## Daphnia magna APZ42_018389, Cytochrome b-c1 complex subunit 7

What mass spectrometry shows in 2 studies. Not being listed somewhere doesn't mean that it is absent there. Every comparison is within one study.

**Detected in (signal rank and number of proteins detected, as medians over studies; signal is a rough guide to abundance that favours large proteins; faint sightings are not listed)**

• whole body; rank 350 of 4400 (1 study)
• gut; rank 670 of 5000 (1 study)
• whole organism; rank 1000 of 2300 (1 study)